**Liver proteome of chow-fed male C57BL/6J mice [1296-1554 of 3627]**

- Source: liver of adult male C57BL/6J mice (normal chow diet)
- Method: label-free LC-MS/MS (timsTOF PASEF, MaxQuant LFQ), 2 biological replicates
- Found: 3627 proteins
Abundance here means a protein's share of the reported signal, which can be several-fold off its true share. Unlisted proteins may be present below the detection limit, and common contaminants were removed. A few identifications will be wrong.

- Hmgn5, High mobility group nucleosome-binding domain-containing protein 5  71 ppm
- Csde1, Cold shock domain-containing protein E1  71 ppm
- Gorasp2, Golgi reassembly-stacking protein 2  71 ppm
- Afg2a, ATPase family gene 2 protein homolog A  70 ppm
- Dynll2, Dynein light chain 2, cytoplasmic  70 ppm
- Ceacam1, Cell adhesion molecule CEACAM1  70 ppm
- Eif4b, Eukaryotic translation initiation factor 4B  70 ppm
- Gnb2, Guanine nucleotide-binding protein G(I)/G(S)/G(T) subunit beta-2  70 ppm
- Dctn2, Dynactin subunit 2  70 ppm
- Agpat2, 1-acyl-sn-glycerol-3-phosphate acyltransferase beta  70 ppm
- Ruvbl1, RuvB-like 1  70 ppm
- Ahsa1, Activator of 90 kDa heat shock protein ATPase homolog 1  70 ppm
- Ndufa12, NADH dehydrogenase [ubiquinone] 1 alpha subcomplex subunit 12  70 ppm
- Mrpl12, Large ribosomal subunit protein bL12m  69 ppm
- Acp5, Tartrate-resistant acid phosphatase type 5  69 ppm
- Fkbp8, Peptidyl-prolyl cis-trans isomerase FKBP8  69 ppm
- Stbd1, Starch-binding domain-containing protein 1  69 ppm
- Gpd1l, Glycerol-3-phosphate dehydrogenase 1-like protein  69 ppm
- Dhtkd1, 2-oxoadipate dehydrogenase complex component E1  69 ppm
- Dbnl, Drebrin-like protein  69 ppm
- Apoo, MICOS complex subunit Mic26  68 ppm
- Plbd1, Phospholipase B-like 1  68 ppm
- Cdh2, Cadherin-2  68 ppm
- Apoc3, Apolipoprotein C-III  68 ppm
- Prelp, Prolargin  68 ppm
- Hars1, Histidine--tRNA ligase, cytoplasmic  68 ppm
- Tmod3, Tropomodulin-3  68 ppm
- Acsf3, Malonate--CoA ligase ACSF3, mitochondrial  68 ppm
- Urod, Uroporphyrinogen decarboxylase  68 ppm
- Sec61a1, Protein transport protein Sec61 subunit alpha isoform 1  67 ppm
- Aacs, Acetoacetyl-CoA synthetase  67 ppm
- Sts, Steryl-sulfatase  67 ppm
- Cyp51a1, Lanosterol 14-alpha demethylase  67 ppm
- Inhca, Inhibitor of carbonic anhydrase  67 ppm
- Adi1, Acireductone dioxygenase  67 ppm
- Psmb8, Proteasome subunit beta type-8  67 ppm
- Skp1, S-phase kinase-associated protein 1  66 ppm
- Manba, Beta-mannosidase  66 ppm
- Hm13, Signal peptide peptidase  66 ppm
- Sec23b, Protein transport protein Sec23B  66 ppm
- Q5EBG8, Uncharacterized protein C1orf50 homolog  66 ppm
- Cdc42bpb, Serine/threonine-protein kinase MRCK beta  65 ppm
- Slc4a1, Band 3 anion transport protein  65 ppm
- Tomm40, Mitochondrial import receptor subunit TOM40 homolog  65 ppm
- Npc2, NPC intracellular cholesterol transporter 2  65 ppm
- Lmf1, Lipase maturation factor 1  65 ppm
- Thrap3, Thyroid hormone receptor-associated protein 3  65 ppm
- Metap2, Methionine aminopeptidase 2  65 ppm
- Galt, Galactose-1-phosphate uridylyltransferase  65 ppm
- Srp54, Signal recognition particle subunit SRP54  65 ppm
- Ube2v1, Ubiquitin-conjugating enzyme E2 variant 1  65 ppm
- Mocs1, Molybdenum cofactor biosynthesis protein 1  65 ppm
- H1-0, Histone H1.0  65 ppm
- Coro1b, Coronin-1B  64 ppm
- Bag3, BAG family molecular chaperone regulator 3  64 ppm
- Gart, Trifunctional purine biosynthetic protein adenosine-3  64 ppm
- Akr1b1, Aldo-keto reductase family 1 member B1  64 ppm
- Cmas, N-acylneuraminate cytidylyltransferase  64 ppm
- Vat1, Synaptic vesicle membrane protein VAT-1 homolog  64 ppm
- U2af2, Splicing factor U2AF 65 kDa subunit  64 ppm
- Mrps27, Small ribosomal subunit protein mS27  64 ppm
- Gars1, Glycine--tRNA ligase  63 ppm
- Acss3, Acyl-CoA synthetase short-chain family member 3, mitochondrial  63 ppm
- Anxa11, Annexin A11  63 ppm
- Acnat1, Acyl-coenzyme A amino acid N-acyltransferase 1  63 ppm
- Rab1b, Ras-related protein Rab-1B  63 ppm
- Fdxr, NADPH:adrenodoxin oxidoreductase, mitochondrial  63 ppm
- Ctsf, Cathepsin F  62 ppm
- Tmem14c, Transmembrane protein 14C  62 ppm
- H2az2/H2az1, Histone H2A.V  62 ppm
- Dnaja3, DnaJ homolog subfamily A member 3, mitochondrial  62 ppm
- Adsl, Adenylosuccinate lyase  62 ppm
- Nat2, Arylamine N-acetyltransferase 2  62 ppm
- Afg3l2, Mitochondrial inner membrane m-AAA protease component AFG3L2  62 ppm
- Sgpl1, Sphingosine-1-phosphate lyase 1  62 ppm
- Ehd1, EH domain-containing protein 1  62 ppm
- Sf3b1, Splicing factor 3B subunit 1  62 ppm
- Ambp, Protein AMBP  62 ppm
- Dlg1, Disks large homolog 1  62 ppm
- Aqp1, Aquaporin-1  61 ppm
- Ppm1b, Protein phosphatase 1B  61 ppm
- Acin1, Apoptotic chromatin condensation inducer in the nucleus  61 ppm
- Ssr1, Translocon-associated protein subunit alpha  61 ppm
- Cryzl2, Quinone oxidoreductase-like protein 2  61 ppm
- Mtdh, Protein LYRIC  61 ppm
- Hnmt, Histamine N-methyltransferase  61 ppm
- Lgmn, Legumain  60 ppm
- Fis1, Mitochondrial fission 1 protein  60 ppm
- Pepd, Xaa-Pro dipeptidase  60 ppm
- Farp1, FERM, ARHGEF and pleckstrin domain-containing protein 1  60 ppm
- Ryr2, Ryanodine receptor 2  60 ppm
- Mix23, Protein MIX23  59 ppm
- Sorbs2, Sorbin and SH3 domain-containing protein 2  59 ppm
- Pals2, Protein PALS2  59 ppm
- Chordc1, Cysteine and histidine-rich domain-containing protein 1  59 ppm
- Dync1i2, Cytoplasmic dynein 1 intermediate chain 2  59 ppm
- Eif2a, Eukaryotic translation initiation factor 2A  59 ppm
- Ca1, Carbonic anhydrase 1  59 ppm
- Tln2, Talin-2  59 ppm
- Vars2, Valine--tRNA ligase, mitochondrial  59 ppm
- Scarb2, Lysosome membrane protein 2  59 ppm
- Metap1, Methionine aminopeptidase 1  59 ppm
- Atp6v0d1, V-type proton ATPase subunit d 1  59 ppm
- Aarsd1, Alanyl-tRNA editing protein Aarsd1  59 ppm
- Slc16a1, Monocarboxylate transporter 1  59 ppm
- Myg1, MYG1 exonuclease  58 ppm
- Tbl2, Transducin beta-like protein 2  58 ppm
- Wars1, Tryptophan--tRNA ligase, cytoplasmic  58 ppm
- Dsg2, Desmoglein-2  58 ppm
- Mtor, Serine/threonine-protein kinase mTOR  58 ppm
- Tmed2, Transmembrane emp24 domain-containing protein 2  58 ppm
- Ppp1r7, Protein phosphatase 1 regulatory subunit 7  57 ppm
- Rab6a, Ras-related protein Rab-6A  57 ppm
- Srm, Spermidine synthase  57 ppm
- Ndufs7, NADH dehydrogenase [ubiquinone] iron-sulfur protein 7, mitochondrial  57 ppm
- Nans, N-acetylneuraminate-9-phosphate synthase  57 ppm
- Hpgd, 15-hydroxyprostaglandin dehydrogenase [NAD(+)]  57 ppm
- Lyplal1, Lysophospholipase-like protein 1  57 ppm
- Dkc1, H/ACA ribonucleoprotein complex subunit DKC1  57 ppm
- Mcam, Cell surface glycoprotein MUC18  57 ppm, detected in 1 of 2
- Pfas, Phosphoribosylformylglycinamidine synthase  57 ppm
- Coq6, Ubiquinone biosynthesis monooxygenase COQ6, mitochondrial  57 ppm
- Pgp, Glycerol-3-phosphate phosphatase  57 ppm
- Prxl2a, Peroxiredoxin-like 2A  57 ppm
- Ndufb11, NADH dehydrogenase [ubiquinone] 1 beta subcomplex subunit 11, mitochondrial  57 ppm
- Pdcd4, Programmed cell death protein 4  56 ppm
- B2m, Beta-2-microglobulin  56 ppm
- Stat1, Signal transducer and activator of transcription 1  56 ppm
- Myo6, Unconventional myosin-VI  56 ppm
- Eps15, Epidermal growth factor receptor substrate 15  56 ppm
- Adrm1, Proteasomal ubiquitin receptor ADRM1  56 ppm
- Atg2a, Autophagy-related protein 2 homolog A  56 ppm
- Lipa, Lysosomal acid lipase/cholesteryl ester hydrolase  56 ppm
- Asph, Aspartyl/asparaginyl beta-hydroxylase  56 ppm
- Cyp3a25, Cytochrome P450 3A25  56 ppm
- Alcam, CD166 antigen  56 ppm
- Pex19, Peroxisomal biogenesis factor 19  55 ppm
- Cyp7b1, Cytochrome P450 7B1  55 ppm
- Pon2, Serum paraoxonase/arylesterase 2  55 ppm
- Sirt5, NAD-dependent protein deacylase sirtuin-5, mitochondrial  55 ppm
- Clic1, Chloride intracellular channel protein 1  55 ppm
- Mpc1, Mitochondrial pyruvate carrier 1  55 ppm
- Luc7l2, Putative RNA-binding protein Luc7-like 2  55 ppm
- Nup107, Nuclear pore complex protein Nup107  55 ppm, detected in 1 of 2
- Cdc42, Cell division control protein 42 homolog  55 ppm
- C8a, Complement component C8 alpha chain  55 ppm
- Gale, UDP-glucose 4-epimerase  55 ppm
- Mtcl1, Microtubule cross-linking factor 1  55 ppm, detected in 1 of 2
- Arf5, ADP-ribosylation factor 5  55 ppm
- Mydgf, Myeloid-derived growth factor  55 ppm
- Eif3d, Eukaryotic translation initiation factor 3 subunit D  54 ppm
- Mtx2, Metaxin-2  54 ppm
- Gmppb, Mannose-1-phosphate guanylyltransferase catalytic subunit beta  54 ppm
- Pigr, Polymeric immunoglobulin receptor  54 ppm
- Clu, Clusterin  54 ppm
- Apex1, DNA repair nuclease/redox regulator APEX1  54 ppm
- Aimp2, Aminoacyl tRNA synthase complex-interacting multifunctional protein 2  54 ppm
- Mcts1, Malignant T-cell-amplified sequence 1  54 ppm
- Cfb, Complement factor B  54 ppm
- Clpb, Mitochondrial disaggregase  54 ppm
- Htra2, Serine protease HTRA2, mitochondrial  54 ppm
- Rab5b, Ras-related protein Rab-5B  54 ppm
- Lrpap1, Alpha-2-macroglobulin receptor-associated protein  54 ppm
- Carhsp1, Calcium-regulated heat stable protein 1  54 ppm
- Enpp1, Ectonucleotide pyrophosphatase/phosphodiesterase family member 1  54 ppm
- Nfu1, NFU1 iron-sulfur cluster scaffold homolog, mitochondrial  54 ppm
- Nsf, Vesicle-fusing ATPase  53 ppm
- Acot4, Peroxisomal succinyl-coenzyme A thioesterase  53 ppm
- P01864, Ig gamma-2A chain C region secreted form  53 ppm
- Gmppa, Mannose-1-phosphate guanylyltransferase regulatory subunit alpha  53 ppm
- Hsd3b7, 3 beta-hydroxysteroid dehydrogenase type 7  53 ppm
- Ppox, Protoporphyrinogen oxidase  53 ppm
- Ppcs, Phosphopantothenate--cysteine ligase  53 ppm
- Ufl1, E3 UFM1-protein ligase 1  53 ppm
- Pex5, Peroxisomal targeting signal 1 receptor  53 ppm
- RTRAF, RNA transcription, translation and transport factor protein  53 ppm
- Spcs2, Signal peptidase complex subunit 2  53 ppm
- Pnpt1, Polyribonucleotide nucleotidyltransferase 1, mitochondrial  53 ppm
- Irgm1, Immunity-related GTPase family M protein 1  53 ppm
- Eif3h, Eukaryotic translation initiation factor 3 subunit H  53 ppm
- Pex14, Peroxisomal membrane protein PEX14  53 ppm
- Dnaja2, DnaJ homolog subfamily A member 2  53 ppm
- Eps8l2, Epidermal growth factor receptor kinase substrate 8-like protein 2  53 ppm
- Atp1b3, Sodium/potassium-transporting ATPase subunit beta-3  52 ppm
- Tmpo, Lamina-associated polypeptide 2, isoforms beta/delta/epsilon/gamma  52 ppm
- Glb1, Beta-galactosidase  52 ppm
- Eif2b2, Translation initiation factor eIF2B subunit beta  52 ppm
- Tor1aip2, Torsin-1A-interacting protein 2  52 ppm
- Taco1, Translational activator of cytochrome c oxidase 1  52 ppm
- Eif6, Eukaryotic translation initiation factor 6  52 ppm
- Ociad2, OCIA domain-containing protein 2  52 ppm
- Ipo7, Importin-7  52 ppm
- Gjb1, Gap junction beta-1 protein  52 ppm
- Bola1, BolA-like protein 1  52 ppm
- Septin11, Septin-11  52 ppm
- Mlec, Malectin  51 ppm
- Fdx1, Adrenodoxin, mitochondrial  51 ppm
- Eif4h, Eukaryotic translation initiation factor 4H  51 ppm
- Ptrh2, Peptidyl-tRNA hydrolase 2, mitochondrial  51 ppm
- Acp6, Lysophosphatidic acid phosphatase type 6  51 ppm
- Gaa, Lysosomal alpha-glucosidase  51 ppm
- Prpf8, Pre-mRNA-processing-splicing factor 8  51 ppm
- Myh14, Myosin-14  51 ppm
- Steap4, Metalloreductase STEAP4  51 ppm
- Xpo7, Exportin-7  51 ppm
- Serpinb6, Serpin B6  51 ppm
- Arpc1a, Actin-related protein 2/3 complex subunit 1A  50 ppm
- Sugct, Succinyl-CoA:glutarate CoA-transferase  50 ppm
- Vtn, Vitronectin  50 ppm
- Rab9a, Ras-related protein Rab-9A  50 ppm
- Rpl29, Large ribosomal subunit protein eL29  50 ppm
- Deptor, DEP domain-containing mTOR-interacting protein  50 ppm
- Lpp, Lipoma-preferred partner homolog  50 ppm
- Stard5, StAR-related lipid transfer protein 5  50 ppm
- Pde12, 2',5'-phosphodiesterase 12  50 ppm
- Sf3a1, Splicing factor 3A subunit 1  50 ppm
- Myo18a, Unconventional myosin-XVIIIa  50 ppm
- Trim25, E3 ubiquitin/ISG15 ligase TRIM25  50 ppm
- Cutc, Copper homeostasis protein cutC homolog  50 ppm
- Hp, Haptoglobin  49 ppm
- Tpm4, Tropomyosin alpha-4 chain  49 ppm
- Cpped1, Serine/threonine-protein phosphatase CPPED1  49 ppm
- Rtn3, Reticulon-3  49 ppm
- H2-Q10, H-2 class I histocompatibility antigen, Q10 alpha chain  49 ppm
- Vps26a, Vacuolar protein sorting-associated protein 26A  49 ppm
- Ca8, Carbonic anhydrase-related protein  49 ppm
- Adss2, Adenylosuccinate synthetase isozyme 2  49 ppm
- Faf2, FAS-associated factor 2  49 ppm
- Mtatp8, ATP synthase F(0) complex subunit 8  49 ppm, detected in 1 of 2
- Auh, Methylglutaconyl-CoA hydratase, mitochondrial  49 ppm
- Pcyt1a, Choline-phosphate cytidylyltransferase A  49 ppm
- Arf4, ADP-ribosylation factor 4  49 ppm
- Abcb7, Iron-sulfur clusters transporter ABCB7, mitochondrial  49 ppm
- Slc26a1, Sulfate anion transporter 1  49 ppm
- Nmt1, Glycylpeptide N-tetradecanoyltransferase 1  49 ppm
- Mcat, Malonyl-CoA-acyl carrier protein transacylase, mitochondrial  48 ppm
- Tnpo1, Transportin-1  48 ppm
- Alyref, THO complex subunit 4  48 ppm
- Arfgap2, ADP-ribosylation factor GTPase-activating protein 2  48 ppm
- Atad1, Outer mitochondrial transmembrane helix translocase  48 ppm
- Lsr, Lipolysis-stimulated lipoprotein receptor  48 ppm
- Snrpb/Snrpn, Small nuclear ribonucleoprotein-associated protein B  48 ppm
- Tmco1, Calcium load-activated calcium channel  48 ppm
- Sbds, Ribosome maturation protein SBDS  48 ppm
- Maoa, Amine oxidase [flavin-containing] A  48 ppm
- Rbbp7, Histone-binding protein RBBP7  48 ppm
- Sephs1, Selenide, water dikinase 1  48 ppm
- Gch1, GTP cyclohydrolase 1  48 ppm
- Blvra, Biliverdin reductase A  48 ppm
- Srpra, Signal recognition particle receptor subunit alpha  48 ppm
- Htatip2, Protein HTATIP2  48 ppm
- Rab10, Ras-related protein Rab-10  48 ppm
- Tsn, Translin  48 ppm
- Serpinb1a, Leukocyte elastase inhibitor A  48 ppm
- Srrt, Serrate RNA effector molecule homolog  47 ppm
- Hnrnpa0, Heterogeneous nuclear ribonucleoprotein A0  47 ppm
- Nlrx1, NLR family member X1  47 ppm
- Cul4a, Cullin-4A  47 ppm
- Pak2, Serine/threonine-protein kinase PAK 2  47 ppm